# Protein CUSTOS (Custos) in Mus musculus

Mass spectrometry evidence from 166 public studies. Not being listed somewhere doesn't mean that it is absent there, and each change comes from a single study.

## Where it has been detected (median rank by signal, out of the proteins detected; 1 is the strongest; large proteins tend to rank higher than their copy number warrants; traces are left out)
* pancreatic cancer organoids — #1100 of 5100 (1 study)
* lung adenocarcinoma cells — #1400 of 5500 (1 study)
* lung tumor-derived cells — #930 of 1800 (1 study)
* γδT17 cells — #1900 of 6100 (1 study)
* cortex — #2300 of 6700 (1 study)
* immortalized bone marrow-derived macrophages — #2300 of 5700 (2 studies, 1700 to 2800)
* pancreatic cancer cells — #2500 of 7100 (1 study)
* Th17 cells — #2400 of 6000 (1 study)
* BV-2 cells — #2700 of 7100 (2 studies, 2300 to 3000)
* activated splenocytes — #2300 of 5000 (1 study)
* embryo head — #2800 of 7400 (1 study)
* CLU177 cells — #2200 of 4100 (1 study)
* AML12 cells — #2600 of 5600 (2 studies, 1800 to 3400)
* blood progenitor cells — #3300 of 8300 (1 study)
* cerebellum — #2800 of 5700 (4 studies, 2400 to 3300)
* retina — #2500 of 4500 (3 studies, 1700 to 2700)
* ML-1 cells — #3200 of 7000 (1 study)
* dentate gyrus granule cell layer — #2300 of 3700 (1 study)
* CD8+ T cells — #3200 of 6800 (7 studies, 2400 to 4400)
* MutuDC cells — #3100 of 6400 (1 study)
* naive CD8+ T cells — #2600 of 4300 (1 study)
* B16-F10 cells — #3400 of 7400 (1 study)
* IMG microglial cells — #3500 of 7700 (2 studies, 3300 to 3600)
* small cell lung cancer cells — #3000 of 5700 (1 study)
* BMA3.1A7 cells — #3000 of 5500 (1 study)
* RAW264.7 cells — #3200 of 6200 (1 study)
* cortical neurons — #3200 of 6200 (4 studies, 2900 to 3500)
* forebrain excitatory neurons — #2800 of 4700 (1 study)
* mIMCD-3 cells — #2800 of 4700 (1 study)
* Ba/F3 cells — #3000 of 5300 (2 studies, 2800 to 3300)
* marginal zone B cells — #3000 of 4900 (1 study)
* splenic marginal zone B cells — #3000 of 4900 (1 study)
* muscle stem cells — #3500 of 6900 (1 study)
* hippocampus — #3600 of 7300 (7 studies, 2900 to 5200)
* gastruloids — #3200 of 5500 (1 study)
* cortical neurons (Mus musculus with West Nile virus) — #3000 of 4800 (1 study)
* Neuro-2a cells — #3700 of 7200 (2 studies, 3400 to 4100)
* mast cells — #3600 of 6600 (1 study)
* kidney medullary cells — #2900 of 4200 (1 study)
* thymus — #4100 of 8000 (1 study)
* cerebral cortex — #3800 of 6900 (6 studies, 3000 to 5700)
* embryonic stem cells — #3300 of 5200 (12 studies, middle half 3000 to 3900)
* spleen B cells — #3600 of 5900 (2 studies)
* embryonic fibroblasts — #3900 of 6900 (9 studies, middle half 3000 to 4700)
* spleen — #4400 of 8800 (2 studies, 3400 to 5400)
* pelvis — #3700 of 6100 (1 study)
* Hoxb8 progenitor cells — #3300 of 4800 (1 study)
* colon — #4500 of 8800 (3 studies, 4500 to 5700)
* activated B cells — #4200 of 7800 (2 studies, 3500 to 4900)
* Th2 cells — #4100 of 7200 (1 study)
* pancreatic epithelial cells — #3500 of 5400 (1 study)
* glomerulus — #3800 of 6300 (1 study)
* cytotoxic T cells — #3900 of 6600 (5 studies, 3400 to 4400)
* J774A.1 cells — #3700 of 5900 (1 study)
* primary myoblasts — #3800 of 6000 (1 study)
* neural retina — #3900 of 6200 (2 studies, 3200 to 4600)
* dorsal root ganglion — #4600 of 8800 (2 studies, 4300 to 5000)
* pancreatic islets — #4500 of 8400 (3 studies, 3600 to 4700)
* hypothalamus — #4100 of 6700 (4 studies, 3200 to 4200)
* B cells — #4100 of 6800 (2 studies, 3800 to 4400)
* embryonic cerebral cortex — #3900 of 6200 (2 studies, 3500 to 4400)
* head — #3800 of 5800 (1 study)
* AML cells — #3800 of 5600 (1 study)
* CD4+ T cells — #4100 of 6600 (4 studies, 3600 to 4600)
* peritoneal macrophages — #4200 of 6800 (1 study)
* NIH-3T3 cells — #4200 of 6800 (1 study)
* cancer-associated fibroblasts — #3800 of 5500 (1 study)
* T cells — #4400 of 7400 (1 study)
* hippocampal neurons — #4600 of 8000 (1 study)
* pluripotent stem cells — #4300 of 7000 (1 study)
* liver — #4200 of 6500 (4 studies, 2700 to 6700)
* embryo — #3900 of 5700 (1 study)
* brain — #4100 of 6300 (14 studies, middle half 3400 to 4500)
* thalamus — #5100 of 8800 (1 study)
* colon epithelial cells — #4500 of 6800 (1 study)
* ovary — #4900 of 7900 (1 study)
* lymph node T cells — #4600 of 7000 (1 study)
* podocytes — #4700 of 7400 (1 study)
* bone marrow-derived macrophages — #4900 of 7800 (1 study)
* striatum — #5300 of 8800 (1 study)
* C2C12 cells — #4800 of 7200 (1 study)
* MIN6 cells — #5200 of 8300 (1 study)
* neuroblastoma tumor — #5400 of 8200 (2 studies, 4300 to 6400)
* kidney glomerulus — #5600 of 8800 (1 study)
* pancreas — #5400 of 7900 (1 study)
* intestine — #5400 of 7800 (2 studies, 5300 to 5500)
* kidney — #5700 of 8600 (2 studies, 4500 to 7000)
* hepatoma cells — #5900 of 8600 (1 study)
* primary neurons — #6400 of 9200 (1 study)
* glomeruli — #6700 of 9700 (1 study)

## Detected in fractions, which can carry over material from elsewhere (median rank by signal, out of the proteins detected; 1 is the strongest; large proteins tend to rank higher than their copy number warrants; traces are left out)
* embryonic stem cells, chromatin — #720 of 2900 (1 study)
* embryonic stem cells, nucleus — #1300 of 6700 (1 study)
* kidney, nuclear extract — #2000 of 7200 (1 study)

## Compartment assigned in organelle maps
* cytoplasm (UniProt gives nucleus) — liver

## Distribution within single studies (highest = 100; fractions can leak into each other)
* BV-2 cells 100, microglia 18, cultured microglia 11

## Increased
* LPS + IL-4 stimulation vs naive [primary B cells from mouse lymph nodes, activated in culture]: 2.3× (n=3)
* activated vs naive [primary B cells from mouse lymph nodes]: 2.4× (n=3)
* blastocyst vs full-grown oocyte [blastocysts from C57BL/6J female x PWK/PhJ male mice, cultured in vitro from 8-cell embryos vs full-grown oocytes of C57BL/6J female mice]: quantified only in Blastocyst (n=2)
* 48 h vs 0 h [mouse embryonic stem cell-derived gastruloids]: 2× (n=3)
* 72 h vs 0 h [mouse embryonic stem cell-derived gastruloids]: 2.4× (n=3)
* 96 h vs 0 h [mouse embryonic stem cell-derived gastruloids]: 2.2× (n=3)
* 120 h vs 0 h [mouse embryonic stem cell-derived gastruloids]: 1.6× (n=3)
* Lrrc58 siRNA A vs scramble siRNA [primary hepatocytes isolated from mouse liver, cultured]: 2.1× (n=5)
* Lrrc58 siRNA B vs scramble siRNA [primary hepatocytes isolated from mouse liver, cultured]: 1.8× (n=5)
* spared nerve injury vs sham surgery, 14 days after [sciatic nerve of 4-week-old male mice]: 1.6× (n=6)

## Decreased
* anti-CD40 (40 h) vs naive [B cells purified from lymph nodes of adult C57BL/6 mice]: 2.1× (n=3)
* anti-IgM (40 h) vs naive [B cells purified from lymph nodes of adult C57BL/6 mice]: 2× (n=3)
* anti-IgM + anti-CD40 (40 h) vs naive [B cells purified from lymph nodes of adult C57BL/6 mice]: 2× (n=3)
* lysolecithin lesion at 7 dpi vs no injection [corpus callosum of mice]: quantified only in 0 dpi control (n=4)
* lysolecithin lesion at 14 dpi vs no injection [corpus callosum of mice]: quantified only in 0 dpi control (n=5)
* ZNG1 mutant vs wild type, both with Beng50 [cultured mouse cells with mutant ZNG1 vs cultured mouse cells with wild-type ZNG1]: quantified only in WT Beng50 (n=4)
* dTAG-V1 (24 h) vs DMSO [ZFP143-FKBP knock-in E14 mouse embryonic stem cells]: 4.1× (n=4)
* 24 h 2D culture of primary hepatocytes vs whole liver [primary hepatocytes isolated from liver of adult male C57BL/6NTac mice and 2D-cultured vs liver of adult male C57BL/6NTac mice]: 2.4× (n=8)

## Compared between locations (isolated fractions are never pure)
* nucleus vs whole cell input [mouse neural stem cells]: 1.5× lower (n=4)

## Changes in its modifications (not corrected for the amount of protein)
* S139 phosphorylation (Q3UY34): full-length Fgfr2 overexpression vs GFP [mouse NMuMG mammary epithelial cells stably expressing the indicated construct]: 1.9× lower (n=4)
* S139 phosphorylation (Q3UY34): Fgfr2 lacking exon 18 overexpression vs GFP [mouse NMuMG mammary epithelial cells stably expressing the indicated construct]: 1.8× lower (n=4)
* S155 phosphorylation (Q3UY34): quizartinib (24 h) vs untreated [mouse Ba/F3 cells expressing FLT3-ITD with the insertion in the juxtamembrane domain]: 2× higher (n=4)